## Rattus norvegicus Apoc3, Apolipoprotein C-III

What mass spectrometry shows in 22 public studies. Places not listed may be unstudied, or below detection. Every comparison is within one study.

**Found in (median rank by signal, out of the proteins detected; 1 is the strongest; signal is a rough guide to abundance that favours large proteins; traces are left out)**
blood serum [#41 of 660 (2 studies, 22 to 60)]
blood plasma [#51 of 230 (3 studies, 40 to 190)]
lung [#990 of 5100 (1 study)]
heart [#1400 of 5400 (4 studies, 1000 to 3200)]
liver [#1200 of 3300 (6 studies, 700 to 3100)]
kidney [#2200 of 6200 (4 studies, 710 to 4800)]
heart left ventricle [#1700 of 2800 (3 studies, 450 to 1900)]
testis [#2500 of 4400 (2 studies, 2000 to 3100)]
neurointermediate lobe of pituitary [#4600 of 7000 (1 study)]

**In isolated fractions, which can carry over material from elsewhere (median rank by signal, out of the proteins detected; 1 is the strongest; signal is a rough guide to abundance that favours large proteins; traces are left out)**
blood plasma, depleted of abundant proteins [#120 of 2900 (2 studies, 17 to 220)]
liver, microsomes [#680 of 5400 (1 study)]

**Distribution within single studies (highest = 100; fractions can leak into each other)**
lung 100, kidney 49, testis 21, skeletal muscle 17

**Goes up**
ZSF1 obese HFpEF vs WKY control [liver of rats]: 5.5x (n=5)
spinal cord injury vs sham-operated control [T10 spinal cord tissue of adult female rats]: quantified only in injury (n=3)

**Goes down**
Walker 256 tumour-bearing vs healthy control, both sedentary [blood serum of adult rats]: 3.3x (n=5)
trained Walker 256 tumour-bearing vs healthy sedentary control [blood serum of adult rats]: 2.1x (n=5)

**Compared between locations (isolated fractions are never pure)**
brain vs liver [Rattus norvegicus]: 7.6x lower (n=3)
lung vs kidney [Rattus norvegicus]: 1.9x higher (n=4)
leg muscle vs kidney [Rattus norvegicus]: 2.6x lower (n=4)
testis vs kidney [Rattus norvegicus]: 2.2x lower (n=4)
testis vs liver [Rattus norvegicus]: 5x lower (n=3)